Proteome of single wild-type adult Caenorhabditis elegans intestines (rows 1–442 of 2210)

Whole intestines were dissected from individual adult wild-type hermaphrodites and analysed one per sample by label-free mass spectrometry. These samples served as controls for a comparison with glo-1 mutants that largely lack gut granules, the lysosome-related organelles of the worm intestine.

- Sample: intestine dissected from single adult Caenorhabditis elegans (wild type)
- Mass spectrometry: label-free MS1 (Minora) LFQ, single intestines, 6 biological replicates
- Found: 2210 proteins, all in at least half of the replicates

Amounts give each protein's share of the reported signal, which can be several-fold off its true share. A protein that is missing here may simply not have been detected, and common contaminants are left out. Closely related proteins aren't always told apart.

gene,accession,description,amount (%)
eef-1A.1,P53013,Elongation factor 1-alpha,2.8
ant-1.1,O45865,ADP/ATP translocase,2.5
vit-4,P18947,Vitellogenin-4,2.5
atp-2,P46561,"ATP synthase subunit beta, mitochondrial",1.7
atp-1,Q9XXK1,"ATP synthase subunit alpha, mitochondrial",1.6
vit-2,P05690,Vitellogenin-2,1.5
vit-6,P18948,Vitellogenin-6,1.3
vgln-1,Q17832,ViGiLN homolog,1.2
ahcy-1,P27604,Adenosylhomocysteinase,1.2
act-5,O45815,Actin,1
far-2,P34383,Fatty-acid and retinol-binding protein 2,1
eef-2,P29691,Elongation factor 2,1
act-1,P0DM41,Actin-1,0.98
vha-13,Q9XW92,V-type proton ATPase catalytic subunit A,0.86
rpl-5,P49405,Large ribosomal subunit protein uL18,0.8
rplp-0,Q93572,Large ribosomal subunit protein uL10,0.78
rps-4,Q9N3X2,Small ribosomal subunit protein eS4,0.77
rpl-4,O02056,Large ribosomal subunit protein uL4,0.73
rps-0,P46769,Small ribosomal subunit protein uS2,0.72
ifb-2,Q19286,Intermediate filament protein ifb-2,0.71
rpl-3,P50880,Large ribosomal subunit protein uL3,0.7
vha-12,Q19626,V-type proton ATPase subunit B 1,0.69
rps-3,P48152,Small ribosomal subunit protein uS3,0.68
vdac-1,Q21752,Probable voltage-dependent anion-selective channel,0.65
rpl-6,P47991,Large ribosomal subunit protein eL6,0.64
rpl-7,O01802,Large ribosomal subunit protein uL30,0.63
hsp-3,P27420,Heat shock 70 kDa protein C,0.63
pdi-2,Q17770,Protein disulfide-isomerase 2,0.63
irg-7,A0A131MBU3,Protein irg-7,0.62
rps-3A,P48154,Small ribosomal subunit protein eS1,0.61
asp-1,G5EEI4,Aspartic protease 1,0.61
gdh-1,Q23621,Glutamate dehydrogenase,0.59
rack-1,Q21215,Small ribosomal subunit protein RACK1,0.59
acdh-1,H2KZG6,Acyl CoA DeHydrogenase,0.57
eef-1B.2,Q9U2H9,Probable elongation factor 1-beta/1-delta 2,0.51
rpl-18,O45946,Large ribosomal subunit protein eL18,0.5
tsn-1,Q19328,Staphylococcal nuclease domain-containing protein,0.49
ech-6,P34559,"Probable enoyl-CoA hydratase, mitochondrial",0.47
rps-8,P48156,Small ribosomal subunit protein eS8,0.45
hsp-1,P09446,Heat shock protein hsp-1,0.45
rps-2,P51403,Small ribosomal subunit protein uS5,0.45
dct-16,Q9XX57,"DAF-16/FOXO Controlled, germline Tumor affecting",0.44
alh-8,P52713,"Probable methylmalonate-semialdehyde/malonate-semialdehyde dehydrogenase [acylating], mitochondrial",0.44
rps-9,Q20228,Small ribosomal subunit protein uS4,0.42
nep-17,O45569,NEPrilysin metallopeptidase family,0.42
eef-1G,P54412,Probable elongation factor 1-gamma,0.41
hsp-60,P50140,"Chaperonin homolog Hsp-60, mitochondrial",0.41
crt-1,P27798,Calreticulin,0.41
rpl-7A,Q966C6,Large ribosomal subunit protein eL8,0.41
CELE_T25C12.3,G5ECR0,C-type LECtin,0.38
let-767,Q09517,Very-long-chain 3-oxooacyl-coA reductase let-767,0.38
rps-22,O17218,"Ribosomal Protein, Small subunit",0.37
rps-18,O18240,40S ribosomal protein S18,0.37
cts-1,P34575,"Probable citrate synthase, mitochondrial",0.37
vha-8,Q95X44,V-type proton ATPase subunit E,0.37
rpl-21,P34334,Large ribosomal subunit protein eL21,0.36
rpl-18A,O44480,Large ribosomal subunit protein eL20,0.36
rpl-9,Q95Y90,Large ribosomal subunit protein uL6,0.35
rpl-8,Q9XVF7,Large ribosomal subunit protein uL2,0.33
rpl-13,P91128,Large ribosomal subunit protein eL13,0.33
ctsa-2,Q94269,Carboxypeptidase,0.33
rps-7,Q23312,Small ribosomal subunit protein eS7,0.33
ucr-1,P98080,"Cytochrome b-c1 complex subunit 1, mitochondrial",0.32
ifc-2,Q21067,Intermediate filament protein ifc-2,0.32
rps-16,Q22054,Small ribosomal subunit protein uS9,0.32
hsp-90,Q18688,Heat shock protein 90,0.32
F01G4.6,P40614,"Phosphate carrier protein, mitochondrial",0.32
pdi-3,G5ED07,Protein disulfide-isomerase,0.32
tbb-2,P52275,Tubulin beta-2 chain,0.31
eat-6,P90735,Sodium/potassium-transporting ATPase subunit alpha,0.31
fat-2,G5EGA5,Delta(12) fatty acid desaturase fat-2,0.31
hphd-1,Q9U2M4,"Hydroxyacid-oxoacid transhydrogenase, mitochondrial",0.3
rps-14,P48150,Small ribosomal subunit protein uS11,0.3
dhs-28,Q21481,SCP2 domain-containing protein,0.3
vit-5,P06125,Vitellogenin-5,0.3
rps-13,P51404,Small ribosomal subunit protein uS15,0.29
mdh-2,O02640,"Malate dehydrogenase, mitochondrial",0.29
rpl-10a,Q9N4I4,Large ribosomal subunit protein uL1,0.28
mel-32,P50432,Serine hydroxymethyltransferase,0.27
rpl-10L,Q09533,Large ribosomal subunit protein uL16,0.27
asp-6,O01530,Aspartic protease 6,0.27
rpl-17,Q9BL19,Large ribosomal subunit protein uL22,0.27
sec-61.a,O18239,Plug_translocon domain-containing protein,0.26
rpl-36,P49181,Large ribosomal subunit protein eL36,0.26
irg-8,H2L0Q1,CUB_2 domain-containing protein,0.26
vha-11,Q9XXU9,V-type proton ATPase subunit C,0.25
dct-18,O62277,"DAF-16/FOXO Controlled, germline Tumor affecting",0.25
tct-1,Q93573,Translationally-controlled tumor protein homolog,0.25
rps-10,O01869,S10_plectin domain-containing protein,0.25
rpl-19,O02639,Large ribosomal subunit protein eL19,0.25
vha-15,Q22494,Probable V-type proton ATPase subunit H 2,0.24
rpl-13A,Q27389,Large ribosomal subunit protein uL13,0.24
enpl-1,Q22235,Endoplasmin homolog,0.24
rplp-1,P91913,Large ribosomal subunit protein P1,0.24
rpl-12,P61866,Large ribosomal subunit protein uL11,0.23
rpl-15,P91374,Large ribosomal subunit protein eL15,0.23
rplp-2.1,O01504,Large ribosomal subunit protein P2,0.23
ubq-2,P49632,Ubiquitin-ribosomal protein eL40 fusion protein,0.23
rps-17,O01692,Small ribosomal subunit protein eS17,0.23
vit-1,P55155,Vitellogenin-1,0.22
erm-1,G5EBK3,Moesin/ezrin/radixin homolog 1,0.22
gldc-1,Q21962,Glycine cleavage system P protein,0.22
rpl-23,P48158,Large ribosomal subunit protein uL14,0.22
rpl-11.2,Q19162,Large ribosomal subunit protein uL5B,0.22
rps-24,Q1XFY9,40S ribosomal protein S24,0.21
rpl-27,P91914,Large ribosomal subunit protein eL27,0.21
rpl-32,Q22716,60S ribosomal protein L32,0.21
atp-5,Q17763,"ATP synthase subunit d, mitochondrial",0.21
rps-11,Q20206,40S ribosomal protein S11,0.21
hsp-6,P11141,Heat shock protein hsp-6,0.21
rps-15,Q9XVP0,Small ribosomal subunit protein uS19,0.2
dhs-25,Q19246,"DeHydrogenases, Short chain",0.2
asb-2,Q19126,"ATP synthase F(0) complex subunit B2, mitochondrial",0.2
aldo-2,P46563,Fructose-bisphosphate aldolase 2,0.2
rpl-22,P52819,Large ribosomal subunit protein eL22,0.2
rpl-35,P34662,Large ribosomal subunit protein uL29,0.2
rps-6,Q9NEN6,Small ribosomal subunit protein eS6,0.2
rpl-26,Q19869,Large ribosomal subunit protein uL24,0.2
sca-1,G5EEK8,Calcium-transporting ATPase,0.19
acaa-2,O45552,ACetyl-CoA Acyltransferase 2 homolog,0.19
tba-2,P34690,Tubulin alpha-2 chain,0.19
rpl-14,Q9XVE9,60S ribosomal protein L14,0.19
pdi-6,Q11067,Protein disulfide-isomerase A6 homolog,0.19
calu-1,G5EBH7,CALUmenin (Calcium-binding protein) homolog,0.19
atp-3,Q7JNG1,"ATP synthase subunit O, mitochondrial",0.18
CELE_Y69A2AR.18,Q95XJ0,ATP synthase subunit gamma,0.18
rpl-35A,P49180,Large ribosomal subunit protein eL33,0.18
tkt-1,O17759,Transket_pyr domain-containing protein,0.18
pdi-1,Q17967,Protein disulfide-isomerase 1,0.18
lec-1,P36573,32 kDa beta-galactoside-binding lectin,0.18
hpo-34,K8FDY0,ZM domain-containing protein,0.18
nap-1,Q19007,Nucleosome Assembly Protein,0.17
ldp-1,Q9GZE9,Lipid droplet localized protein,0.17
rpl-34,A3QMC5,60S ribosomal protein L34,0.17
rpl-30,Q9XWS4,60S ribosomal protein L30,0.16
F27D4.1,Q93615,"Probable electron transfer flavoprotein subunit alpha, mitochondrial",0.16
vha-6,G5EGP4,V-type proton ATPase 116 kDa subunit a 3,0.16
C18B2.5,H2KYV3,G domain-containing protein,0.16
ech-1.2,Q9GYT0,Enoyl-CoA Hydratase,0.16
ads-1,O45218,Alkyldihydroxyacetonephosphate synthase,0.16
prdx-2,A0A0K3AUJ9,Peroxiredoxin prdx-2,0.16
rps-19,O18650,Small ribosomal subunit protein eS19,0.16
CELE_F28B4.3,Q19853,C-type LECtin,0.16
CELE_Y37E3.8,Q9BKU5,60S ribosomal protein L27a,0.16
ndk-1,Q93576,Nucleoside diphosphate kinase,0.16
pod-2,H2L0M0,acetyl-CoA carboxylase,0.16
par-5,P41932,14-3-3-like protein 1,0.16
pyc-1,O17732,Pyruvate carboxylase 1,0.15
rla-2,Q9U1X9,60S acidic ribosomal protein P2,0.15
hach-1,Q19278,"3-hydroxyisobutyryl-CoA hydrolase, mitochondrial",0.15
atp-4,O16517,"ATP synthase-coupling factor 6, mitochondrial",0.15
pab-1,Q9U302,Polyadenylate-binding protein,0.15
rpl-23A.1,P48162,Large ribosomal subunit protein uL23A,0.15
ctsa-1.1,P52717,Serine carboxypeptidase ctsa-1.1,0.15
alh-1,Q20780,Aldedh domain-containing protein,0.15
kat-1,Q22100,"Acetyl-CoA acetyltransferase homolog, mitochondrial",0.15
CELE_Y71F9AL.9,Q9N4I3,CUE domain-containing protein,0.15
pmt-2,Q22993,Phosphoethanolamine N-methyltransferase 2,0.15
anc-1,Q9N4M4,Nuclear anchorage protein 1,0.15
far-1,P34382,Fatty-acid and retinol-binding protein 1,0.14
rps-5,P49041,Small ribosomal subunit protein uS7,0.14
ogdh-1,O61199,"2-oxoglutarate dehydrogenase, mitochondrial",0.14
nrfl-1,G5EDM4,Na(+)/H(+) exchange regulatory cofactor-like protein nrfl-1,0.13
acs-5,Q9XWD1,Long-chain-fatty-acid--CoA ligase,0.13
rps-26,O45499,Small ribosomal subunit protein eS26,0.13
ret-1,G5EDI2,Reticulon-like protein,0.13
cyn-7,P52015,Peptidyl-prolyl cis-trans isomerase 7,0.13
vha-14,P34462,V-type proton ATPase subunit D,0.13
CELE_Y16B4A.2,K8ESM2,Carboxypeptidase,0.13
acdh-12,Q19057,Acyl CoA DeHydrogenase,0.13
cox-5A,P55954,"Cytochrome c oxidase subunit 5A, mitochondrial",0.13
gpd-1,P04970,Glyceraldehyde-3-phosphate dehydrogenase 1,0.13
enol-1,Q27527,Enolase,0.13
sams-1,O17680,Probable S-adenosylmethionine synthase 1,0.12
trap-1,Q95XT5,Translocon-associated protein subunit alpha,0.12
rpl-24,O01868,Large ribosomal subunit protein eL24,0.12
rps-28,Q95Y04,Small ribosomal subunit protein eS28,0.12
trap-4,Q9U238,Translocon-associated protein subunit delta,0.12
aco-2,P34455,"Probable aconitate hydratase, mitochondrial",0.12
inf-1,P27639,Eukaryotic initiation factor 4A,0.12
rpl-23A.2,Q20647,Large ribosomal subunit protein uL23B,0.12
chc-1,P34574,Probable clathrin heavy chain 1,0.12
lbp-6,O01812,Fatty acid-binding protein homolog 6,0.12
suca-1,P53588,"Succinate--CoA ligase [ADP-forming] subunit beta, mitochondrial",0.12
rps-25,P52821,Small ribosomal subunit protein eS25,0.12
idh-1,H9G2T4,Isocitrate dehydrogenase,0.12
glp-4,Q9U1Q4,Valine--tRNA ligase,0.11
vha-2,C0HLB4,V-type proton ATPase 16 kDa proteolipid subunit c 3,0.11
rps-21,P49197,Small ribosomal subunit protein eS21,0.11
CELE_F23C8.5,Q9TXI4,Electron transfer flavoprotein subunit beta,0.11
nuo-5,Q9N4Y8,"NADH-ubiquinone oxidoreductase 75 kDa subunit, mitochondrial",0.11
pmp-5,H2L034,ABC transmembrane type-1 domain-containing protein,0.11
ribo-1,Q9GZH4,Dolichyl-diphosphooligosaccharide--protein glycosyltransferase subunit 1,0.11
cyc-2.1,P19974,Cytochrome c 2.1,0.11
oatr-1,Q18040,"Probable ornithine aminotransferase, mitochondrial",0.11
icd-1,Q18885,Transcription factor BTF3 homolog,0.11
bckd-1A,O45924,"2-oxoisovalerate dehydrogenase subunit alpha, mitochondrial",0.11
gta-1,Q21217,"Probable 4-aminobutyrate aminotransferase, mitochondrial",0.11
fat-1,Q9NEQ0,Omega-3 fatty acid desaturase fat-1,0.11
cdc-48.1,P54811,Transitional endoplasmic reticulum ATPase homolog 1,0.11
mccc-1,O45430,MethylCrotonoyl-Coenzyme A Carboxylase (Alpha),0.1
CELE_F36A2.7,P90860,Cytochrome c oxidase subunit 4,0.1
cox-6A,Q20779,"Cytochrome c oxidase subunit 6A, mitochondrial",0.1
CELE_W08E12.7,Q9N5B3,Peptidase_M24 domain-containing protein,0.1
icd-2,Q86S66,Nascent polypeptide-associated complex subunit alpha,0.1
cey-4,G5EDV3,CSD domain-containing protein,0.1
ugt-22,Q9U3Q6,UDP-glucuronosyltransferase,0.1
ard-1,Q19102,Alcohol/Ribitol Dehydrogenase family,0.1
R53.4,Q22021,"Putative ATP synthase subunit f, mitochondrial",0.097
vha-16,Q95YD5,V-type proton ATPase subunit,0.097
lbp-2,Q20224,Fatty acid-binding protein homolog 2,0.096
K12H4.7,P34528,Putative serine protease K12H4.7,0.096
rps-20,Q8WQA8,40S ribosomal protein S20,0.096
lec-6,Q9N384,Galectin,0.095
rps-23,Q19877,Small ribosomal subunit protein uS12,0.095
dld-1,O17953,"Dihydrolipoyl dehydrogenase, mitochondrial",0.094
kdp-1,Q95PZ1,KASH (Klarsicht/ANC-1/Syne Homology) Domain Protein,0.094
cyn-5,P52013,Peptidyl-prolyl cis-trans isomerase 5,0.094
gcst-1,Q22968,Aminomethyltransferase,0.094
spc-1,Q21408,SPeCtrin,0.094
cyc-1,Q18853,Cytochrome c domain-containing protein,0.094
hpo-19,O16521,NADH-cytochrome b5 reductase,0.093
asp-5,O01532,Peptidase A1 domain-containing protein,0.093
rpl-31,Q9U332,Large ribosomal subunit protein eL31,0.091
arf-1,Q10943,ADP-ribosylation factor 1-like 2,0.091
pcp-3,O02252,Prolyl Carboxy Peptidase like,0.089
hadb-1,P34255,Probable 3-ketoacyl-CoA thiolase,0.089
bcat-1,P54688,"Branched-chain-amino-acid aminotransferase, cytosolic",0.088
art-1,Q9N5Y2,Probable very-long-chain enoyl-CoA reductase art-1,0.088
cpr-4,P43508,Cathepsin B-like cysteine proteinase 4,0.088
aco-1,Q23500,Cytoplasmic aconitate hydratase,0.088
ucr-2.1,G5EDD1,Ubiquinol-Cytochrome c oxidoReductase complex,0.088
C05C10.3,Q09450,"Probable succinyl-CoA:3-ketoacid coenzyme A transferase, mitochondrial",0.087
fard-1,Q9TZL9,Fatty acyl-CoA reductase,0.087
iff-2,Q20751,Eukaryotic translation initiation factor 5A-2,0.086
isp-1,O44512,"Cytochrome b-c1 complex subunit Rieske, mitochondrial",0.086
dlat-1,Q19749,"Dihydrolipoyllysine-residue acetyltransferase component of pyruvate dehydrogenase complex, mitochondrial",0.084
rme-1,G5ECC3,Receptor Mediated Endocytosis,0.084
vit-3,Q9N4J2,Vitellogenin-3,0.084
sptl-1,P91079,Serine palmitoyltransferase 1,0.084
cpl-1,O45734,Cathepsin L-like,0.083
CELE_R04F11.2,Q21732,"ATP synthase subunit e, mitochondrial",0.083
pyr-1,Q18990,Multifunctional protein pyr-1,0.083
dsc-4,G5ECG7,Microsomal triglyceride transfer protein homolog,0.082
pck-2,O02286,phosphoenolpyruvate carboxykinase (GTP),0.082
asp-3,P55956,Aspartic protease 3,0.082
mdh-1,Q9UAV5,"Malate dehydrogenase, cytoplasmic",0.081
mai-2,O44441,"ATPase inhibitor mai-2, mitochondrial",0.08
fat-6,G5EGN2,Delta(9)-fatty-acid desaturase fat-6,0.08
clec-63,O45444,C-type LECtin,0.08
fum-1,O17214,"Probable fumarate hydratase, mitochondrial",0.08
ears-1,Q23315,glutamate--tRNA ligase,0.078
CELE_R193.2,Q9N5F6,VWFA domain-containing protein,0.078
ril-1,O17694,RNAi-Induced Longevity,0.078
glrx-21,Q9N4P2,Glutaredoxin domain-containing protein,0.077
ostb-1,P45971,Dolichyl-diphosphooligosaccharide--protein glycosyltransferase 48 kDa subunit,0.075
ivd-1,G5EEH6,"Isovaleryl-CoA dehydrogenase, mitochondrial",0.075
CELE_K06G5.1,Q9XUT9,VWFA domain-containing protein,0.075
vig-1,H2KYR1,HABP4_PAI-RBP1 domain-containing protein,0.074
npa-1,G5EF32,Nematode Polyprotein Allergen related,0.073
CELE_Y7A5A.1,Q9XVZ2,FAD-binding PCMH-type domain-containing protein,0.073
F58F12.1,Q09544,"ATP synthase subunit delta, mitochondrial",0.073
cpt-2,G5ECS9,Calponin-homology (CH) domain-containing protein,0.073
immt-1,Q22505,MICOS complex subunit MIC60-1,0.073
B0272.3,P41938,Probable 3-hydroxyacyl-CoA dehydrogenase B0272.3,0.073
CELE_Y22D7AL.10,Q965Q1,"10 kDa heat shock protein, mitochondrial",0.072
pdhb-1,O44451,"Pyruvate dehydrogenase E1 component subunit beta, mitochondrial",0.072
asg-2,Q18803,"Probable ATP synthase subunit g 2, mitochondrial",0.072
CELE_R09H10.5,Q21884,EGF-like domain-containing protein,0.072
nol-56,Q21276,Nucleolar protein 56,0.072
acs-13,V6CLI5,Long-chain-fatty-acid--CoA ligase,0.072
adk-1,Q93934,Adenosine kinase,0.071
sdha-1,Q09508,"Succinate dehydrogenase [ubiquinone] flavoprotein subunit, mitochondrial",0.071
ugt-62,Q21603,UDP-glucuronosyltransferase,0.071
cox-4,Q9U329,Cytochrome c oxidase subunit 4,0.071
bckd-1b,Q93619,Transket_pyr domain-containing protein,0.07
mccc-2,P34385,"Probable methylcrotonoyl-CoA carboxylase beta chain, mitochondrial",0.07
iars-1,Q21926,"Isoleucine--tRNA ligase, cytoplasmic",0.069
sec-61.b,Q95XS2,Protein transport protein Sec61 subunit beta,0.069
vha-10,P91303,Probable V-type proton ATPase subunit G,0.069
pud-2.1,G5EBF3,Protein Up-regulated in Daf-2(Gf),0.069
pes-9,O18000,M20_dimer domain-containing protein,0.069
nuo-4,Q21233,"NADH dehydrogenase [ubiquinone] 1 alpha subcomplex subunit 10, mitochondrial",0.069
T16G12.1,Q22531,Putative aminopeptidase-2,0.068
kars-1,Q22099,Lysine--tRNA ligase,0.068
acly-1,P53585,Probable ATP-citrate synthase,0.068
lys-4,Q20964,LYSozyme,0.067
pam-1,Q4TT88,Puromycin-sensitive aminopeptidase,0.067
nlt-1,Q23655,Non-specific lipid-transfer protein-like 1,0.067
imb-3,Q9N5V3,Importin N-terminal domain-containing protein,0.067
gpd-2,P17329,Glyceraldehyde-3-phosphate dehydrogenase 2,0.065
lfi-1,A0A5E4LWV7,Lin-5 (Five) Interacting protein,0.065
tald-1,Q966C7,Transaldolase,0.065
daf-22,G5EDP2,Non-specific lipid-transfer protein-like 2,0.065
dhgd-1,G5EE46,FAD-binding PCMH-type domain-containing protein,0.065
nol-58,O45012,Nop domain-containing protein,0.064
tufm-1,G5ECM6,"Elongation factor Tu, mitochondrial",0.063
fib-1,Q22053,rRNA 2'-O-methyltransferase fibrillarin,0.063
dbt-1,Q23571,"Lipoamide acyltransferase component of branched-chain alpha-keto acid dehydrogenase complex, mitochondrial",0.063
spl-1,Q9Y194,Sphingosine-1-phosphate lyase,0.062
CELE_F44E5.1,Q9XU97,"ATP synthase subunit e, mitochondrial",0.062
elo-2,Q9XVQ9,Long chain fatty acid elongase 2,0.062
rab-1,Q9UAQ6,RAB family,0.062
msra-1,O02089,peptide-methionine (S)-S-oxide reductase,0.062
rps-12,P49196,Small ribosomal subunit protein eS12,0.061
phb-1,Q9BKU4,Mitochondrial prohibitin complex protein 1,0.061
nra-4,H2KYE0,Nicotinic receptor-associated protein 4,0.061
alh-13,P54889,Probable delta-1-pyrroline-5-carboxylate synthase,0.061
CELE_Y39B6A.1,Q9NES7,Histidine-rich glycoprotein-like,0.061
pygl-1,Q9N5U1,"Alpha-1,4 glucan phosphorylase",0.061
eps-8,A0A4V6M3U0,SH3 domain-containing protein,0.06
pfn-1,Q9XW16,Profilin-1,0.06
hsp-110,Q05036,Heat shock protein 110,0.06
prmt-1,Q9U2X0,Protein arginine N-methyltransferase 1,0.06
aagr-2,Q21750,P-type domain-containing protein,0.06
acer-1,Q18599,Acetyl-CoA hydrolase,0.06
pdha-1,P52899,"Probable pyruvate dehydrogenase E1 component subunit alpha, mitochondrial",0.059
maoc-1,Q19058,MAO-C-like dehydratase domain,0.059
cest-25,Q9BL43,COesterase domain-containing protein,0.059
lec-10,G5EBV4,Galectin,0.059
pyp-1,Q18680,Inorganic pyrophosphatase 1,0.059
elo-6,Q20303,Long chain fatty acid elongase 6,0.058
F09B12.3,O62146,Putative phospholipase B-like 2,0.058
CELE_Y37E3.17,A0A486WWC6,"Dimethylglycine dehydrogenase, mitochondrial",0.058
uba-1,Q27481,UBA_e1_C domain-containing protein,0.058
vha-19,Q9TYW1,V-type proton ATPase subunit S1,0.058
cox-6b,Q9BL34,Cytochrome OXidase assembly protein,0.058
hacl-1,Q17474,2-HydroxyAcyl-CoA Lyase 1,0.057
acbp-1,O01805,Acyl-CoA-binding protein homolog 1,0.057
acdh-10,Q22347,"Probable medium-chain specific acyl-CoA dehydrogenase 10, mitochondrial",0.057
ncs-2,P36609,Neuronal calcium sensor 2,0.056
nkb-3,Q9XUY5,Probable sodium/potassium-transporting ATPase subunit beta-3,0.056
lars-1,Q09996,Leucine--tRNA ligase,0.056
ctl-2,Q27487,Peroxisomal catalase 1,0.056
alh-4,A0A486WWU7,Aldehyde dehydrogenase,0.056
lap-2,Q27245,Putative aminopeptidase W07G4.4,0.055
trap-2,Q22169,Translocon-associated protein subunit beta,0.055
T26C12.1,O61856,2-hydroxyacyl-CoA lyase 2,0.055
sucl-1,P53596,"Succinate--CoA ligase [ADP/GDP-forming] subunit alpha, mitochondrial",0.055
cyn-3,P52011,Peptidyl-prolyl cis-trans isomerase 3,0.055
lec-9,G5EC10,Galectin,0.054
apy-1,Q19202,Apyrase apy-1,0.054
C07D8.6,P91020,Aldo_ket_red domain-containing protein,0.054
ugt-23,Q93242,UDP-glucuronosyltransferase,0.053
sago-2,A0A0U1RML5,Piwi-like protein,0.053
plin-1,A8WHP8,Perilipin-1 homolog,0.053
pcp-2,G5EFJ8,Prolyl Carboxy Peptidase like,0.053
ucr-2.2,Q22370,Peptidase_M16 domain-containing protein,0.053
lbp-9,Q965W1,Fatty acid-binding protein homolog 9,0.053
rps-27,Q9TXP0,Small ribosomal subunit protein eS27,0.053
Y54F10AM.8,Q9BL07,Putative phospholipase B-like 3,0.053
egl-45,P34339,Eukaryotic translation initiation factor 3 subunit A,0.052
CELE_T02H6.11,Q9N5E4,Cytochrome b-c1 complex subunit 7,0.052
pyk-1,B7WNA0,Pyruvate kinase,0.052
pud-1.2,G5EET8,PUD1_2 domain-containing protein,0.052
CELE_R06C1.4,O62337,RRM domain-containing protein,0.052
idha-1,Q93714,"Probable isocitrate dehydrogenase [NAD] subunit alpha, mitochondrial",0.052
dhs-3,A5JYX5,Protein dhs-3,0.052
nduf-9,Q9N3H3,NmrA domain-containing protein,0.052
rpl-29,O45226,60S ribosomal protein L29,0.051
ctsa-3.1,P52716,Serine carboxypeptidase ctsa-3.1,0.05
CELE_Y71H10B.1,Q95X21,Cytosolic purine 5'-nucleotidase,0.05
asp-2,Q86NE0,Peptidase A1 domain-containing protein,0.05
CELE_W10C8.5,O45011,arginine kinase,0.05
emb-8,Q09590,NADPH--cytochrome P450 reductase,0.05
CELE_F29B9.11,Q9GYI1,Cytochrome c oxidase polypeptide VIIc,0.05
CELE_T02G5.7,Q22101,Acetyl-CoA C-acetyltransferase,0.05
elo-1,G5EEE5,Long chain fatty acid elongase 1,0.049
ctc-2,P24894,Cytochrome c oxidase subunit 2,0.049
lys-1,O62415,Lysozyme-like protein 1,0.049
lron-7,A0A4V0IJI7,LRRCT domain-containing protein,0.049
acs-22,Q18916,Fatty Acid CoA Synthetase family,0.048
ifd-2,Q19782,Intermediate filament protein ifd-2,0.048
dpyd-1,Q18164,Dihydropyrimidine dehydrogenase [NADP(+)],0.048
hpo-18,O16298,"ATP synthase subunit epsilon, mitochondrial",0.048
nep-22,Q22763,NEPrilysin metallopeptidase family,0.048
CELE_T21H3.1,H2KZV5,Lipase_3 domain-containing protein,0.048
tars-1,P52709,"Threonine--tRNA ligase, cytoplasmic",0.048
his-1,P62784,Histone H4,0.047
exc-15,Q22352,Aldo_ket_red domain-containing protein,0.047
ola-1,P91917,Obg-like ATPase 1,0.047
ampd-1,A0A2C9C377,AMP deaminase,0.047
tcc-1,Q9GRZ9,Transmembrane and Coiled-Coil protein,0.047
CELE_F46G10.1,Q20476,BTB domain-containing protein,0.047
tpp-2,Q09541,Tripeptidyl-peptidase 2,0.046
gas-1,Q93873,"Probable NADH dehydrogenase [ubiquinone] iron-sulfur protein 2, mitochondrial",0.046
C12D12.1,H2KYQ3,IgGFc_binding domain-containing protein,0.046
his-41,Q27484,Probable histone H2B 3,0.046
vha-9,Q23680,Probable V-type proton ATPase subunit F,0.045
CELE_F54E2.1,Q9TXK1,CUB_2 domain-containing protein,0.045
C28H8.3,Q09475,Uncharacterized helicase C28H8.3,0.045
rbm-3.2,O45713,RRM domain-containing protein,0.045
fat-4,G5EG11,Delta(5) fatty acid desaturase fat-4,0.045
F09E5.3,Q19264,Putative deoxyribose-phosphate aldolase,0.045
phb-2,P50093,Mitochondrial prohibitin complex protein 2,0.045
dlst-1,O45148,"Dihydrolipoyllysine-residue succinyltransferase component of 2-oxoglutarate dehydrogenase complex, mitochondrial",0.044
gln-3,Q9U307,Glutamine synthetase,0.044
uggt-1,Q9GPA0,UDP-Glucose Glycoprotein glucosylTransferase,0.043
cct-2,P47207,T-complex protein 1 subunit beta,0.043
pas-5,Q95008,Proteasome subunit alpha type-5,0.043
fasn-1,P91871,Carrier domain-containing protein,0.043
let-754,P34346,Adenylate kinase,0.043
atad-3,Q20748,ATPase family AAA domain-containing protein 3,0.042
nlp-77,Q17698,DUF148 domain-containing protein,0.042
T25B9.9,Q17761,"6-phosphogluconate dehydrogenase, decarboxylating",0.042
dhs-6,Q09979,SCP2 domain-containing protein,0.042
ZK550.6,O62515,Probable phytanoyl-CoA dioxygenase,0.042
CELE_T14G8.3,Q22515,Hypoxia up-regulated protein 1,0.042
ssb-1,O01806,Sjogren Syndrome antigen B homolog,0.042
laf-1,D0PV95,ATP-dependent RNA helicase laf-1,0.042
hel-1,Q18212,Spliceosome RNA helicase DDX39B homolog,0.042
F37C4.5,O44400,Protein F37C4.5,0.041
ifc-1,O45168,Intermediate filament protein ifc-1,0.041
gcn-1,B3CJ34,TOG domain-containing protein,0.041
pho-1,Q19076,Intestinal acid phosphatase,0.041
ctsa-1.2,P52715,Serine carboxypeptidase ctsa-1.2,0.041
asp-4,Q21966,Aspartic protease 4,0.041
qars-1,O62431,Probable glutamine--tRNA ligase,0.04
dhc-1,Q19020,"Dynein heavy chain, cytoplasmic",0.04
pcyt-1,P49583,Putative choline-phosphate cytidylyltransferase,0.04
copa-1,Q9N4H7,Coatomer subunit alpha,0.04
dnpp-1,Q19087,Aspartyl aminopeptidase,0.04
nuo-2,Q86NC2,"NADH dehydrogenase [ubiquinone] iron-sulfur protein 3, mitochondrial",0.04
acox-1.2,O62137,Acyl-coenzyme A oxidase acox-1.2,0.04
eif-3.C,O02328,Eukaryotic translation initiation factor 3 subunit C,0.039
mars-1,Q20970,"Methionine--tRNA ligase, cytoplasmic",0.039
cpr-9,Q20950,Pept_C1 domain-containing protein,0.039
nduv-2,Q20719,"Probable NADH dehydrogenase [ubiquinone] flavoprotein 2, mitochondrial",0.039
K11H3.3,P34519,"Putative tricarboxylate transport protein, mitochondrial",0.039
nduf-11,Q17512,NADH Ubiquinone oxidoreductase Fe-S protein,0.039
acdh-7,Q22781,Acyl CoA DeHydrogenase,0.038
copb-2,Q20168,Probable coatomer subunit beta',0.038
F46H5.3,Q10454,Probable arginine kinase F46H5.3,0.038
ifd-1,Q86DC6,Intermediate filament protein ifd-1,0.038
pept-1,Q21219,Peptide transporter family 1,0.038
cdc-48.2,P54812,Transitional endoplasmic reticulum ATPase homolog 2,0.038
mrp-5,G5EE72,Multidrug resistance-associated protein 5,0.038
haf-9,O44897,ABC-type antigen peptide transporter,0.038
copg-1,Q22498,Probable coatomer subunit gamma,0.037
dars-1,Q03577,"Aspartate--tRNA ligase, cytoplasmic",0.037
rpn-1,Q9GZH5,26S proteasome non-ATPase regulatory subunit 2,0.037
F56F10.1,P90893,Putative serine protease F56F10.1,0.037

The list is led by translation elongation factors, mitochondrial ATP synthase, and vitellogenins that the intestine synthesises for export to oocytes. Intestine-enriched proteins such as act-5, ifb-2 and the aspartic protease asp-1 are among the most abundant, along with V-ATPase subunits.